## Plasma lysophosphatidylcholines in golden Syrian hamsters four days after SARS-CoV-2 infection versus mock

Female golden Syrian hamsters were inoculated intranasally with SARS-CoV-2 or mock-inoculated, and plasma was collected four days later, near the peak of lung disease in this model. Lipids were measured by reversed-phase LC-MS, and the annotated set consists mostly of lysophosphatidylcholines. These lipids are produced from phosphatidylcholine by phospholipases and are carried on albumin and lipoproteins in blood.

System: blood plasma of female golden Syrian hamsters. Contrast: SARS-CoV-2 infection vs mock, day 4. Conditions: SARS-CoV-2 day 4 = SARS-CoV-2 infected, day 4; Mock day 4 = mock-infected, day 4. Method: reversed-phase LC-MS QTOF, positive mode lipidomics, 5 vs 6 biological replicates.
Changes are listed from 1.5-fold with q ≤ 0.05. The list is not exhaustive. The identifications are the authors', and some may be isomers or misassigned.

Of 12 compounds compared, none was higher and 7 lower in “SARS-CoV-2 day 4” than in “Mock day 4”.

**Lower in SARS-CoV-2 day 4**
LPC 14:0: 3.3×, 5/5 agree, q=0.002
LPC 20:3: 2.3×, 5/5 agree, q=0.01
LPC 20:2: 2.3×, 5/5 agree, q=0.01
LPC 16:1: 2.3×, 5/5 agree, q=0.005
LPC 18:1: 2.1×, 5/5 agree, q=0.006
PC 38:6: 2×, 5/5 agree, q=0.001
PC 18:2_22:6: 1.7×, 5/5 agree, q=0.006

Every change is a decrease, led by LPC 14:0 and by unsaturated LPCs such as 20:3, 20:2, 16:1 and 18:1. Two polyunsaturated phosphatidylcholines also fall. Mock animals sampled at a later day show part of the same shift, so the size of the infection effect is uncertain.